Title: Protein composition of blood plasma from healthy adult humans [1-501 of 1003]

Plasma from healthy adults, who served as the control group in a study of pulmonary arterial hypertension, was digested with trypsin without depleting abundant proteins. It was then measured by data-independent acquisition mass spectrometry. Without depletion, the classical high-abundance plasma proteins dominate, and low-abundance signalling proteins such as cytokines are largely out of reach.

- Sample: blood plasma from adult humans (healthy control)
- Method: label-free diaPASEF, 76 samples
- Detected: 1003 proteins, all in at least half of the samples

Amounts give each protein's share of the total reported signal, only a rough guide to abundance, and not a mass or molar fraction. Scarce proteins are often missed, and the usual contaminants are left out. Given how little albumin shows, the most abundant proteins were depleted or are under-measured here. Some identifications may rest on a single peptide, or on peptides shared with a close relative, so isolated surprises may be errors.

- ALB  67000 ppm
- P0DOX5 – Immunoglobulin gamma-1 heavy chain  43000 ppm
- APOA1  38000 ppm
- IGLC3  36000 ppm
- TF  31000 ppm
- SERPINA3  30000 ppm
- IGHA1  28000 ppm
- IGKV4-1  27000 ppm
- A2M  24000 ppm
- FGB  22000 ppm
- P0DOX7 – Immunoglobulin kappa light chain  22000 ppm
- C3  22000 ppm
- IGKC  18000 ppm
- FGG  18000 ppm
- IGHA2  18000 ppm
- SERPINA1  17000 ppm
- HP  16000 ppm
- KNG1  15000 ppm
- HBB  15000 ppm
- P0DOX8 – Immunoglobulin lambda-1 light chain  14000 ppm
- AMBP  13000 ppm
- IGHG2  12000 ppm
- P0DOX6 – Immunoglobulin mu heavy chain  12000 ppm
- FGA  11000 ppm
- C4A  11000 ppm
- ITIH2  10000 ppm
- APOB  10000 ppm
- IGHV1-2  10000 ppm
- APOH  10000 ppm
- SERPING1  10000 ppm
- C4BPA  9400 ppm
- TTR  8800 ppm
- CFH  8300 ppm
- GC  8200 ppm
- IGHG3  8200 ppm
- F2  7500 ppm
- IGHV3-30-3  7400 ppm
- CP  7400 ppm
- APOE  7000 ppm
- ORM2  7000 ppm
- ORM1  6500 ppm
- SERPINC1  6400 ppm
- CLU  6400 ppm
- A1BG  6300 ppm
- IGKV2-29  6200 ppm
- AZGP1  6100 ppm
- IGKV3-20  5700 ppm
- VTN  5500 ppm
- ITIH4  5000 ppm
- JCHAIN  4800 ppm
- C1QC  4800 ppm
- IGHV1-69  4600 ppm
- FN1  4500 ppm
- IGHG4  4300 ppm
- CFB  4200 ppm
- SERPIND1  3800 ppm
- APOD  3800 ppm
- AHSG  3500 ppm
- GSN  3500 ppm
- HPX  3400 ppm
- CFHR3  3400 ppm
- IGHV5-51  3300 ppm
- APOA4  3200 ppm
- IGHV3-23  3000 ppm
- HRG  2800 ppm
- IGHM  2700 ppm
- SAA4  2600 ppm
- SERPINF2  2600 ppm
- APOC3  2600 ppm
- HPR  2600 ppm
- RBP4  2600 ppm
- C1S  2500 ppm
- LRG1  2500 ppm
- CFI  2300 ppm
- AFM  2300 ppm
- HBA1  2300 ppm
- C4B  2200 ppm
- CD5L  2100 ppm
- ERN1  2100 ppm
- PGLYRP2  2100 ppm
- IGLV3-21  2000 ppm
- C2  1900 ppm
- PLG  1900 ppm
- F12  1900 ppm
- PROS1  1800 ppm
- C5  1800 ppm
- PON1  1700 ppm
- AGT  1700 ppm
- KLKB1  1700 ppm
- C7  1700 ppm
- HABP2  1500 ppm
- LUM  1500 ppm
- APOL1  1500 ppm
- SERPINA6  1400 ppm
- IGKV1-5  1300 ppm
- ITIH3  1300 ppm
- IGKV1D-33/IGKV1-33  1300 ppm
- RTN4R  1300 ppm
- C8A  1300 ppm
- CLEC3B  1200 ppm
- LPA  1200 ppm
- APCS  1200 ppm
- IGFALS  1100 ppm
- SHBG  1100 ppm
- FCN3  1100 ppm
- IGHV3-73  1000 ppm
- IGHV3-9  1000 ppm
- C6  1000 ppm
- C1QB  1000 ppm
- ITIH1  990 ppm
- C1R  990 ppm
- LGALS3BP  990 ppm
- GPX3  970 ppm
- C8B  960 ppm
- SERPINA4  950 ppm
- IGLV1-47  930 ppm
- CPB2  920 ppm
- ECM1  900 ppm
- P0DOX2 – Immunoglobulin alpha-2 heavy chain  900 ppm
- SELENOP  900 ppm
- IGKV1-12/IGKV1D-12  890 ppm
- CPN2  880 ppm
- IGLV3-25  860 ppm
- CFHR1  860 ppm
- IGKV3-15  860 ppm
- C9  850 ppm
- IGLV2-14  820 ppm
- F10  810 ppm
- GPLD1  790 ppm
- FBLN1  780 ppm
- FETUB  700 ppm
- C8G  690 ppm
- IGHV6-1  690 ppm
- LCAT  680 ppm
- ATRN  670 ppm
- IGKV6D-21  660 ppm
- C4BPB  620 ppm
- IGHV3-38  600 ppm
- SERPINA5  580 ppm
- P0DOX3 – Immunoglobulin delta heavy chain  580 ppm
- IGHV3-64D  580 ppm
- BCHE  570 ppm
- IGHV3-43  570 ppm
- APOC1  560 ppm
- IGKV1-37/IGKV1D-37  540 ppm
- IGHV3-15  540 ppm
- IGLV1-51  540 ppm
- SERPINA7  520 ppm
- IGHV3-13  520 ppm
- IGKV2-28/IGKV2D-28  510 ppm
- IGHV3-49  510 ppm
- F9  500 ppm
- EFEMP1  490 ppm
- F13A1  490 ppm
- CFHR2  480 ppm
- APOA2  460 ppm
- IGHV3-64  460 ppm
- APMAP  450 ppm
- IGKV1-39/IGKV1D-39  450 ppm
- IGLV2-18  450 ppm
- IGKV1-8  430 ppm
- MASP1  420 ppm
- IGHV3-30/IGHV3-30-5  420 ppm
- C1RL  420 ppm
- APOM  420 ppm
- IGHV2-26  410 ppm
- IGLV1-44  400 ppm
- SERPINF1  380 ppm
- PROC  380 ppm
- C1QA  380 ppm
- HGFAC  380 ppm
- IGKV1-17  380 ppm
- CD14  370 ppm
- F13B  360 ppm
- IGKV1D-13/IGKV1-13  360 ppm
- IGKV3-7  350 ppm
- MASP2  350 ppm
- QSOX1  340 ppm
- IGKV6-21  340 ppm
- IGHV1-18  340 ppm
- IGKV3D-11/IGKV3-11  330 ppm
- IGHV3-72  320 ppm
- TGFBI  320 ppm
- CPN1  320 ppm
- VTI1B  310 ppm
- IGFBP3  310 ppm
- MST1  300 ppm
- FLNA  300 ppm
- PZP  300 ppm
- IGHV3-7  300 ppm
- ACTB  290 ppm
- APOC2  270 ppm
- IGHV4-39  260 ppm
- IGLV7-43  260 ppm
- ADIPOQ  250 ppm
- BTD  250 ppm
- THBS1  240 ppm
- IGKV1-6  240 ppm
- IGKV1D-8  240 ppm
- SERPINA10  230 ppm
- PF4V1  230 ppm
- PLTP  230 ppm
- HBD  230 ppm
- F11  220 ppm
- CFD  220 ppm
- CNDP1  220 ppm
- IGKV1-27  220 ppm
- GP1BA  210 ppm
- LBP  210 ppm
- B2M  210 ppm
- IGLV3-10  200 ppm
- APOC4  190 ppm
- IGLV1-36  190 ppm
- APOF  190 ppm
- GRXCR2  190 ppm
- SELL  190 ppm
- IGLV6-57  180 ppm
- FCGBP  180 ppm
- IGHV3-35  170 ppm
- LAMP2  170 ppm
- CA1  170 ppm
- CRISP3  170 ppm
- PPBP  170 ppm
- CFP  170 ppm
- TFRC  160 ppm
- F5  160 ppm
- IGKV2-24  160 ppm
- DBH  150 ppm
- VWF  150 ppm
- PON3  150 ppm
- VASN  150 ppm
- IGHV1-45  140 ppm
- IGKV2-40/IGKV2D-40  140 ppm
- LDHB  140 ppm
- IGLV4-69  140 ppm
- IGLV8-61  140 ppm
- SPP2  130 ppm
- IGHV3-74  130 ppm
- IGHV3-11  130 ppm
- IGLV5-45  130 ppm
- IGHV3-20  130 ppm
- PROZ  120 ppm
- IGHV1-24  120 ppm
- IGLV2-11  120 ppm
- IGLV1-40  120 ppm
- IGHV3-48  120 ppm
- IGFBP2  120 ppm
- IGHV1-3  120 ppm
- IGKV2-30  110 ppm
- IGKV1-16  110 ppm
- IGLV3-19  110 ppm
- LYZ  110 ppm
- PCOLCE  110 ppm
- PF4  110 ppm
- HSPG2  100 ppm
- LTF  100 ppm
- PFN1  100 ppm
- GAPDH  99 ppm
- IGHV4-34  99 ppm
- IGLV2-8  99 ppm
- MBL2  99 ppm
- NRP1  97 ppm
- FERMT3  96 ppm
- CST3  96 ppm
- CD44  94 ppm
- F7  94 ppm
- IGHV4-38-2  93 ppm
- PROCR  93 ppm
- ACTC1/ACTA1  92 ppm
- IGHV5-10-1  91 ppm
- PIGR  90 ppm
- MAN1A1  90 ppm
- FCGR3A  90 ppm
- PRG4  89 ppm
- TPM4  88 ppm
- FDPS  85 ppm
- CFHR4  84 ppm
- IGHV1-46  81 ppm
- SAA1  80 ppm
- CSF1R  80 ppm
- IGLV9-49  78 ppm
- IGKV1D-16  77 ppm
- IGLC7  77 ppm
- IGHV4-4  75 ppm
- PTPRG  73 ppm
- ADAMTS13  73 ppm
- PRDX2  72 ppm
- MINPP1  72 ppm
- GP1BB  72 ppm
- PRDX6  72 ppm
- CRP  69 ppm
- IGHV4-28  68 ppm
- IGHV2-70D  68 ppm
- ICOSLG  65 ppm
- IGFBP6  65 ppm
- IGLV3-27  65 ppm
- IL12RB2  65 ppm
- MGP  64 ppm
- MMP2  64 ppm
- IGF2  63 ppm
- LDHA  63 ppm
- PCYOX1  62 ppm
- MCAM  62 ppm
- ITGA2B  62 ppm
- HSPA5  61 ppm
- TAGLN2  59 ppm
- SLC4A1  58 ppm
- PI16  56 ppm
- IGLV5-39  56 ppm
- ANG  56 ppm
- TUBA1A  56 ppm
- IGHV3-53  55 ppm
- ANPEP  55 ppm
- IGLV3-9  55 ppm
- THBS4  55 ppm
- PLEK  54 ppm
- MYH9  53 ppm
- LCP1  53 ppm
- PKM  52 ppm
- VCL  52 ppm
- FCN2  51 ppm
- IGKV2D-30  50 ppm
- CDH13  49 ppm
- IGHV1-69-2  49 ppm
- PEPD  49 ppm
- HLA-A  48 ppm
- CAP1  48 ppm
- MYL6  48 ppm
- PTGDS  48 ppm
- YWHAZ  47 ppm
- SPARCL1  47 ppm
- CFHR5  47 ppm
- P0DOX4 – Immunoglobulin epsilon heavy chain  46 ppm
- IGLV2-23  46 ppm
- IGHV1-69D  46 ppm
- TLN1  45 ppm
- AKAP9  45 ppm
- ICAM1  45 ppm
- AOC3  45 ppm
- CRTAC1  44 ppm
- RAP1A  44 ppm
- TNXB  44 ppm
- RARRES2  44 ppm
- LRP1  44 ppm
- OIT3  44 ppm
- IGHV1-8  43 ppm
- TUBB1  43 ppm
- CETP  43 ppm
- DPP4  43 ppm
- LCN2  42 ppm
- ACTN1  42 ppm
- SOD3  41 ppm
- CNTN1  41 ppm
- OAF  40 ppm
- IGLV3-1  40 ppm
- IGLV4-60  40 ppm
- TUBA4A  39 ppm
- GNPTG  39 ppm
- ADGRF5  39 ppm
- COL6A3  39 ppm
- ITGB3  38 ppm
- ADGRG6  38 ppm
- CD163  38 ppm
- IGKV3D-15  38 ppm
- S100A9  37 ppm
- ENO1  36 ppm
- FCGR3B  36 ppm
- CAMP  36 ppm
- COL18A1  35 ppm
- NCAM1  33 ppm
- FBLN5  32 ppm
- IL1RAP  32 ppm
- COLEC11  32 ppm
- CDH5  32 ppm
- TUBB4B  32 ppm
- PRG2  32 ppm
- COG4  31 ppm
- LIMS1  31 ppm
- PDIA3  31 ppm
- IGHD  31 ppm
- IGHV2-5  31 ppm
- ENPP2  30 ppm
- VNN1  30 ppm
- DSG2  30 ppm
- MMRN2  30 ppm
- ISLR  30 ppm
- HBE1  30 ppm
- LYVE1  30 ppm
- PTPRJ  29 ppm
- SLC3A2  28 ppm
- GIT2/GIT1  28 ppm
- IGHV3-16  28 ppm
- MAN2A1  28 ppm
- RSU1  28 ppm
- ALDOA  27 ppm
- IGHV3-21  27 ppm
- COMP  27 ppm
- BST1  27 ppm
- BLMH  27 ppm
- IGF1  27 ppm
- RNASE4  27 ppm
- PDLIM1  26 ppm
- VCAM1  26 ppm
- IGLV3-16  26 ppm
- PLXDC2  25 ppm
- EXT1  25 ppm
- COLEC10  25 ppm
- CTSD  24 ppm
- NAGLU  24 ppm
- POSTN  23 ppm
- ICAM2  22 ppm
- OLFM1  22 ppm
- GP9  22 ppm
- ADAMTSL4  22 ppm
- TFPI  21 ppm
- CAVIN2  21 ppm
- IGLV2-33  21 ppm
- FGL1  20 ppm
- HSPA8  20 ppm
- HSPB1  20 ppm
- IGLV7-46  20 ppm
- ANTXR2  20 ppm
- PPP1R12B  20 ppm
- CHL1  20 ppm
- CTBS  19 ppm
- CFL1  19 ppm
- PARVB  19 ppm
- PCSK9  19 ppm
- S100A8  19 ppm
- MSN  19 ppm
- ITGB1  19 ppm
- RAP1B  19 ppm
- PEBP4  18 ppm
- LAMB1  18 ppm
- IGKV3D-20  18 ppm
- GSTP1  18 ppm
- ABRACL  18 ppm
- ZYX  18 ppm
- SPARC  18 ppm
- IGFBP4  18 ppm
- LGALS1  18 ppm
- ACTG1  18 ppm
- IGKJ1  17 ppm
- GGH  17 ppm
- DAG1  17 ppm
- FAH  17 ppm
- ITLN1  17 ppm
- PPIA  17 ppm
- IL6ST  17 ppm
- SOD2  17 ppm
- ALDOB  16 ppm
- PLA2G7  16 ppm
- TSKU  16 ppm
- TUBB3  16 ppm
- IGLV1-50  16 ppm
- TMEM132C  16 ppm
- STOM  16 ppm
- CAT  16 ppm
- IGHV4-30-2  15 ppm
- PPIB  15 ppm
- HSP90B1  15 ppm
- HYAL1  15 ppm
- CDH1  15 ppm
- IGLV5-48  15 ppm
- MMRN1  15 ppm
- SERPINB1  15 ppm
- CD109  15 ppm
- SLC25A3  15 ppm
- INHBC  15 ppm
- ADA2  14 ppm
- CORO1A  14 ppm
- SELENBP1  14 ppm
- MYL12B/MYL12A  14 ppm
- FUCA1  14 ppm
- ILK  14 ppm
- GDI2  14 ppm
- P4HB  14 ppm
- CD9  13 ppm
- COL6A1  13 ppm
- GSR  13 ppm
- SFTPB  13 ppm
- GP5  13 ppm
- PAM  13 ppm
- MMP9  13 ppm
- LILRA3  13 ppm
- SERPINA11  13 ppm
- PGK1  13 ppm
- ALDOC  13 ppm
- ALCAM  12 ppm
- TCP1  12 ppm
- IGLV5-37  12 ppm
- ACTR3  12 ppm
- EXTL2  12 ppm
- IGFBP5  12 ppm
- LTA4H  12 ppm
- PRDX1  12 ppm
- APOA5  12 ppm
- MENT  12 ppm
- PNP  12 ppm
- HYOU1  12 ppm
- CAPN1  12 ppm

The top of the list is the classical plasma proteome: albumin, immunoglobulins, apolipoprotein A-I, transferrin, fibrinogen chains, complement C3 and the serpin protease inhibitors. Haemoglobin beta ranks high, which usually reflects some red-cell lysis during blood collection rather than true plasma protein. Far down the list are cytoskeletal and metabolic enzymes such as vimentin, LASP1, transketolase and platelet-type phosphofructokinase, typical of traces of platelets or leaked cells.